Reticulon-4 (Rtn4), Mus musculus (entries 1 to 220 of 661)

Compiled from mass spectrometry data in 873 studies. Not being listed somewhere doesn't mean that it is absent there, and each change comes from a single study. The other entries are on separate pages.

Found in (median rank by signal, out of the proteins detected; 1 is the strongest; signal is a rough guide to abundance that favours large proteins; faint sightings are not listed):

• bEnd.3 cells | rank 24 of 5300 (2 studies, 5 to 42)
• KP-1 cells | rank 29 of 3600 (1 study)
• hepatoma cells | rank 51 of 8600 (1 study)
• gonadal white adipocytes | rank 56 of 7600 (1 study)
• calvarial osteoblasts | rank 45 of 4800 (1 study)
• cortical neurons (Mus musculus with West Nile virus) | rank 51 of 4800 (1 study)
• nucleus pulposus | rank 70 of 4300 (1 study)
• TtT/GF cells | rank 54 of 2000 (1 study)
• pericytes | rank 94 of 5000 (1 study)
• lymph node fibroblastic reticular cells | rank 70 of 2800 (1 study)
• cortical neurons | rank 97 of 4900 (9 studies, middle half 80 to 260)
• KPK cells | rank 86 of 3700 (1 study)
• superior mesenteric artery | rank 79 of 2400 (1 study)
• MEF cells | rank 120 of 5100 (1 study)
• liver-recruited macrophages | rank 110 of 4600 (1 study)
• inhibitory forebrain neurons | rank 100 of 3800 (1 study)
• diaphragm | rank 140 of 6100 (1 study)
• pulmonary artery smooth muscle cells | rank 82 of 2200 (1 study)
• mixed forebrain culture | rank 110 of 3300 (1 study)
• neural retina | rank 160 of 6200 (2 studies, 150 to 170)
• primary neurons | rank 140 of 5000 (2 studies, 110 to 180)
• mast cells | rank 160 of 6600 (1 study)
• cortico-hippocampal neurons | rank 130 of 3800 (1 study)
• glomerular endothelial cells | rank 140 of 4000 (1 study)
• embryo head | rank 200 of 7400 (1 study)
• cultured hippocampal neurons | rank 150 of 4400 (1 study)
• podocytes | rank 170 of 5500 (2 studies, 150 to 200)
• pancreatic cancer cells | rank 210 of 7100 (1 study)
• C2C12 myotubes | rank 150 of 3700 (4 studies, 57 to 420)
• ventral tegmental area | rank 140 of 3200 (1 study)
• rectus femoris muscle | rank 140 of 2700 (1 study)
• B16-F10 cells | rank 230 of 7400 (1 study)
• lung adenocarcinoma cells | rank 200 of 5500 (1 study)
• thalamus | rank 200 of 5200 (2 studies, 190 to 210)
• bone marrow-derived macrophages | rank 170 of 3600 (13 studies, middle half 100 to 340)
• kidney glomerulus | rank 270 of 8800 (1 study)
• NIH-3T3 cells | rank 200 of 4600 (8 studies, middle half 110 to 220)
• retina | rank 160 of 3000 (16 studies, middle half 140 to 220)
• embryonic fibroblasts | rank 210 of 4800 (26 studies, middle half 150 to 360)
• medial prefrontal cortex | rank 150 of 2400 (1 study)
• triceps brachii muscle | rank 140 of 2000 (1 study)
• embryonic cerebral cortex | rank 250 of 6200 (2 studies, 240 to 250)
• intestinal smooth muscle | rank 98 of 960 (1 study)
• midbrain | rank 230 of 5100 (1 study)
• CLU177 cells | rank 210 of 4100 (1 study)
• Pfa1 cells | rank 210 of 4100 (1 study)
• sciatic nerve | rank 240 of 5500 (6 studies, 87 to 1500)
• spinal cord macrophages | rank 300 of 8400 (1 study)
• CGR8 cells | rank 260 of 6000 (1 study)
• brain | rank 220 of 4400 (47 studies, middle half 160 to 400)
• NCU10K cells | rank 200 of 3600 (1 study)
• aortic arch | rank 150 of 1900 (2 studies, 120 to 180)
• prefrontal cortex | rank 260 of 5600 (4 studies, 62 to 530)
• forebrain | rank 240 of 4700 (2 studies, 230 to 260)
• RAW264.7 cells (Mus musculus with Streptococcus suis) | rank 190 of 2800 (1 study)
• cerebral cortex | rank 240 of 4400 (16 studies, middle half 210 to 330)
• hippocampal slice culture | rank 150 of 1800 (1 study)
• subcutaneous adipose tissue | rank 290 of 6200 (2 studies, 170 to 410)
• gastrocnemius muscle | rank 190 of 2700 (7 studies, 170 to 530)
• corpus callosum | rank 270 of 5100 (2 studies, 220 to 320)
• quadriceps muscle | rank 210 of 3100 (3 studies, 190 to 290)
• hippocampal neurons | rank 330 of 7300 (2 studies, 320 to 330)
• bone marrow-derived macrophages (Mus musculus with Mycobacterium avium) | rank 180 of 2100 (1 study)
• paw skin | rank 320 of 6900 (2 studies, 230 to 410)
• GT1-7 cells | rank 240 of 3700 (1 study)
• dorsal root ganglion | rank 350 of 7900 (3 studies, 150 to 390)
• LLC cells | rank 300 of 5500 (1 study)
• fibroblasts | rank 320 of 6400 (2 studies, 260 to 390)
• striatum | rank 280 of 4700 (11 studies, middle half 210 to 430)
• tenocytes | rank 320 of 6200 (1 study)
• Hoxb8-derived macrophages | rank 310 of 5100 (2 studies, 150 to 470)
• lung fibroblasts | rank 360 of 7100 (1 study)
• brainstem | rank 310 of 5000 (2 studies, 230 to 380)
• skeletal muscle | rank 250 of 3200 (14 studies, middle half 210 to 400)
• EpH4 cells | rank 180 of 1800 (1 study)
• suprachiasmatic nucleus | rank 170 of 1500 (1 study)
• intestinal epithelial cells | rank 380 of 7300 (1 study)
• hippocampus | rank 290 of 4100 (47 studies, middle half 200 to 450)
• cancer-associated fibroblasts | rank 340 of 5500 (1 study)
• cortex | rank 230 of 2500 (5 studies, 79 to 300)
• ventral mesencephalon | rank 180 of 1500 (1 study)
• glomeruli | rank 460 of 9700 (1 study)
• cortical cultures | rank 240 of 2700 (2 studies, 210 to 280)
• cecal submucosal edema | rank 220 of 2100 (1 study)
• RAW264.7 cells | rank 300 of 3800 (6 studies, 140 to 1300)
• cortical cultures (Mus musculus with Human alphaherpesvirus 1) | rank 320 of 4100 (1 study)
• ML-1 cells | rank 420 of 7000 (1 study)
• gonadal white adipose tissue | rank 160 of 1000 (1 study)
• tibialis anterior muscle | rank 220 of 1900 (4 studies, 210 to 330)
• trachea | rank 180 of 1300 (1 study)
• olfactory bulb | rank 310 of 3600 (3 studies, 200 to 2600)
• Neuro-2a cells | rank 310 of 3500 (3 studies, 190 to 550)
• visceral adipose tissue | rank 410 of 6300 (2 studies, 160 to 670)
• adipose tissue | rank 420 of 6500 (1 study)
• mIMCD-3 cells | rank 370 of 5100 (2 studies, 140 to 600)
• microglia | rank 390 of 5600 (10 studies, middle half 260 to 1000)
• Pfa1 embryonic fibroblasts | rank 230 of 1900 (1 study)
• spinal cord | rank 300 of 3300 (6 studies, 210 to 450)
• C2C12 cells | rank 420 of 6100 (2 studies, 320 to 530)
• MutuDC cells | rank 440 of 6400 (1 study)
• hepatocellular carcinoma tumor | rank 180 of 1100 (1 study)
• granulosa cells | rank 320 of 3200 (1 study)
• caudate putamen | rank 210 of 1500 (1 study)
• cardiac outflow tract | rank 440 of 6200 (1 study)
• medial forebrain bundle | rank 220 of 1500 (1 study)
• hippocampal CA pyramidal cell layer | rank 350 of 3800 (1 study)
• pancreatic islets | rank 420 of 5500 (5 studies, 130 to 1100)
• cerebral microvessels | rank 270 of 2300 (1 study)
• soleus muscle | rank 340 of 3500 (8 studies, middle half 250 to 510)
• spinal cord neural stem cells | rank 420 of 5400 (1 study)
• MPC3 cells | rank 300 of 2500 (1 study)
• osteoclasts | rank 360 of 3400 (1 study)
• reprogrammed hepatocytes | rank 380 of 3800 (1 study)
• cultured microglia | rank 510 of 7000 (1 study)
• cortical astrocytes | rank 380 of 3900 (2 studies, 340 to 420)
• Hepa 1-6 cells | rank 540 of 7800 (1 study)
• brain endothelial cells | rank 370 of 3700 (6 studies, 270 to 630)
• circle of Willis | rank 390 of 4000 (1 study)
• LM3 cells | rank 470 of 5800 (1 study)
• skeletal muscle fibers | rank 240 of 1500 (3 studies, 190 to 300)
• spinal cord stem cell cultures | rank 440 of 4900 (1 study)
• frontal cortex | rank 420 of 4200 (3 studies, 340 to 2700)
• somatosensory cortex | rank 100 of 250 (1 study)
• thoracic aorta | rank 420 of 4400 (2 studies, 370 to 480)
• Y1 cells | rank 380 of 3400 (1 study)
• AML12 cells | rank 420 of 4100 (3 studies, 230 to 2000)
• cerebellum | rank 390 of 3500 (12 studies, middle half 280 to 550)
• cardiac endothelial cells | rank 310 of 2100 (1 study)
• hypothalamus | rank 410 of 3900 (9 studies, middle half 280 to 600)
• muscle | rank 390 of 3500 (3 studies, 230 to 790)
• cortical projection neurons | rank 260 of 1400 (1 study)
• muscle stem cells | rank 520 of 5900 (2 studies, 500 to 540)
• subcutaneous white adipose tissue | rank 530 of 6100 (3 studies, 320 to 580)
• mesangial cells | rank 400 of 3500 (1 study)
• aorta | rank 410 of 3600 (5 studies, 260 to 880)
• kidney medullary cells | rank 450 of 4200 (1 study)
• ovary | rank 590 of 6900 (2 studies, 530 to 640)
• MC3T3 cells | rank 160 of 480 (1 study)
• epididymal white adipose tissue | rank 500 of 4800 (5 studies, 76 to 1200)
• stomach | rank 640 of 7700 (3 studies, 500 to 810)
• lung tumor-derived cells | rank 310 of 1800 (1 study)
• gastruloids | rank 530 of 5000 (1 study)
• dentate gyrus granule cell layer | rank 460 of 3700 (1 study)
• immortalized bone marrow-derived macrophages | rank 500 of 4400 (5 studies, 180 to 3400)
• cone photoreceptors | rank 260 of 1100 (1 study)
• brown adipose tissue | rank 500 of 3800 (12 studies, middle half 450 to 620)
• neural progenitor cells | rank 560 of 4600 (2 studies, 440 to 680)
• head | rank 620 of 5800 (1 study)
• embryonic stem cells | rank 580 of 4900 (26 studies, middle half 480 to 860)
• middle cerebral artery | rank 270 of 1100 (1 study)
• posterior presomitic mesoderm | rank 710 of 7400 (1 study)
• round spermatids | rank 660 of 6100 (2 studies, 620 to 690)
• rod photoreceptors | rank 280 of 1100 (1 study)
• bone marrow inflammatory monocytes | rank 690 of 6700 (1 study)
• primary myoblasts | rank 600 of 5000 (2 studies, 150 to 1100)
• small cell lung cancer cells | rank 650 of 5700 (1 study)
• anterior presomitic mesoderm | rank 740 of 7500 (1 study)
• large intestine | rank 750 of 7300 (1 study)
• MIN6 cells | rank 660 of 5600 (2 studies, 350 to 970)
• lung | rank 620 of 5000 (21 studies, middle half 320 to 1100)
• BV-2 cells | rank 680 of 6000 (5 studies, 310 to 1200)
• blastocyst | rank 570 of 4200 (5 studies, 180 to 1600)
• cortical GFP-negative cells | rank 560 of 3900 (2 studies, 480 to 640)
• dentate gyrus | rank 550 of 3800 (2 studies, 390 to 710)
• gonadal adipose tissue | rank 720 of 6400 (1 study)
• somites | rank 780 of 7500 (1 study)
• skin fibroblasts | rank 680 of 5400 (1 study)
• nucleus accumbens | rank 380 of 1700 (4 studies, 240 to 500)
• C2C12 myoblasts | rank 390 of 1700 (1 study)
• pluripotent stem cells | rank 780 of 7000 (1 study)
• astrocytes | rank 780 of 6800 (2 studies, 360 to 1200)
• lens | rank 520 of 3100 (2 studies, 490 to 550)
• immortalized macrophages | rank 550 of 3400 (2 studies, 230 to 870)
• renal proximal tubule cells | rank 430 of 2000 (1 study)
• RIL-175 cells | rank 420 of 1900 (1 study)
• muscle-tendon junction | rank 560 of 3400 (1 study)
• thymus | rank 860 of 7800 (3 studies, 600 to 1400)
• γδT17 cells | rank 770 of 6100 (1 study)
• glomerulus | rank 640 of 4200 (5 studies, 65 to 2300)
• intestinal organoids | rank 670 of 4600 (3 studies, 450 to 1300)
• liver sinusoidal endothelial cells | rank 800 of 6500 (1 study)
• MH22a cells | rank 790 of 6300 (1 study)
• distal colon | rank 770 of 6000 (1 study)
• forebrain excitatory neurons | rank 700 of 4700 (1 study)
• proximal colon | rank 800 of 5900 (1 study)
• spermatocytes | rank 880 of 7000 (1 study)
• neural stem cells | rank 630 of 3600 (4 studies, 380 to 690)
• IMG microglial cells | rank 930 of 7700 (2 studies, 920 to 950)
• motor cortex | rank 480 of 2100 (1 study)
• small mesenteric artery | rank 350 of 1100 (1 study)
• liver endothelial cells | rank 690 of 4100 (1 study)
• colon | rank 630 of 3400 (11 studies, middle half 570 to 860)
• lung endothelial cells | rank 320 of 900 (1 study)
• colon epithelial cells | rank 740 of 4700 (5 studies, 210 to 1000)
• splenic red pulp macrophages | rank 870 of 6400 (1 study)
• Renca cells | rank 340 of 920 (1 study)
• macrophages | rank 820 of 5500 (2 studies, 440 to 1200)
• cortical thymic epithelial cells | rank 610 of 2900 (1 study)
• right atrium | rank 840 of 5500 (2 studies, 660 to 1000)
• right ventricle | rank 800 of 4900 (3 studies, 780 to 1300)
• bone marrow | rank 760 of 4400 (4 studies, 720 to 940)
• 3T3-L1 adipocytes | rank 630 of 3000 (1 study)
• back skin dermis | rank 500 of 1900 (1 study)
• Purkinje cells | rank 600 of 2600 (1 study)
• iKras PDAC cells | rank 840 of 5100 (1 study)
• monocytic MDSCs | rank 500 of 1900 (1 study)
• neuroblastoma tumor | rank 1100 of 8200 (2 studies, 820 to 1300)
• retinal progenitor cells | rank 810 of 4700 (1 study)
• spleen | rank 940 of 6300 (12 studies, middle half 580 to 1100)
• forepaw | rank 690 of 3500 (1 study)
• bone marrow-derived dendritic cells | rank 630 of 2900 (2 studies, 500 to 760)
• back skin | rank 710 of 3600 (1 study)
• NSC-34 cells | rank 940 of 6300 (1 study)
• Ba/F3 cells | rank 830 of 4900 (3 studies, 540 to 860)
• tendon | rank 660 of 3000 (2 studies, 620 to 690)
• heart infarct border zone | rank 650 of 2900 (1 study)
• intestine | rank 940 of 6000 (4 studies, 610 to 2100)
• ear dermis | rank 540 of 2000 (1 study)
• aortic root | rank 600 of 2400 (1 study)
• left atrium | rank 880 of 5300 (2 studies, 740 to 1000)